Title: Uncharacterized protein (SAUSA300_0579), Staphylococcus aureus [A0A0H2XH53]

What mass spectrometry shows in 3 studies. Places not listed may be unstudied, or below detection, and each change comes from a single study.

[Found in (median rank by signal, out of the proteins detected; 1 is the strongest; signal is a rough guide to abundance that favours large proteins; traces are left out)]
  cultured cells  #1100 of 1900 (1 study)

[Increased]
  Staphylococcus aureus USA300 JE2 cultures in BHI broth | cefazolin (16 µg/mL) vs untreated | 3.7-fold (n=3)

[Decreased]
  Staphylococcus aureus USA300 LAC wild-type cells grown in TSB | 500 µM 2,2-dipyridyl (6 h) vs untreated | 1.7-fold (n=3)
  secreted proteins from Staphylococcus aureus USA300 LAC cultures grown in TSB | 16 h vs 3 h of growth | 1.8-fold (n=4)